Rattus norvegicus WD repeat domain 41 (Wdr41) [F7ETI3]

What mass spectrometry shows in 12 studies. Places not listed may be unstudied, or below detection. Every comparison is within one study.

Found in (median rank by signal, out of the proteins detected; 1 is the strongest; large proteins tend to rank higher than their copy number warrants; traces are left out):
frontal cortex | no. 2500 of 6700 (1 study)
hippocampus | no. 2700 of 6400 (4 studies, 2400 to 4800)
neurointermediate lobe of pituitary | no. 3200 of 7400 (2 studies, 2600 to 3800)
medial amygdala | no. 2700 of 4500 (1 study)
cerebellum molecular layer | no. 3200 of 5100 (1 study)
heart | no. 4300 of 6700 (1 study)
NR8383 cells | no. 4100 of 6000 (1 study)
INS-1E cells | no. 5800 of 10000 (1 study)